## Sus scrofa NELFA Negative elongation factor complex member A

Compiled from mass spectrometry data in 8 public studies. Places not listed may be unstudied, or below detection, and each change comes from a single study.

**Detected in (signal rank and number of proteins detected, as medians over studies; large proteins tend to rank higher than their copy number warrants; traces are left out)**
• granulosa cells [no. 2100 of 3700 (2 studies, 1900 to 2200)]
• pancreatic ductal organoids [no. 3600 of 8300 (1 study)]
• jejunum [no. 2300 of 3500 (1 study)]
• pancreas [no. 4000 of 6500 (2 studies, 3800 to 4200)]
• endometrium [no. 3600 of 5100 (1 study)]
• lung [no. 4000 of 6100 (1 study)]